Dmel\CG5515, FI08802p, Drosophila melanogaster

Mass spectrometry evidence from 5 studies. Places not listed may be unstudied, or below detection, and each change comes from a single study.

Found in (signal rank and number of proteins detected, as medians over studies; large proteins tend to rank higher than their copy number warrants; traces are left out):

embryo | #370 of 1600 (1 study)
prepupa | #1400 of 6900 (1 study)
larva | #1600 of 5100 (2 studies, 1500 to 1800)
testis | #2000 of 5700 (1 study)

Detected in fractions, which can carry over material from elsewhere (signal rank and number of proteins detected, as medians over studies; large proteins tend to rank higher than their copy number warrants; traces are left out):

L2-4 cells, soluble nuclear extract | #460 of 3800 (1 study)
L2-4 cells, chromatin | #590 of 3400 (1 study)
L2-4 cells, cytoplasm | #720 of 3300 (1 study)
L2-4 cells, membranes | #1100 of 3900 (1 study)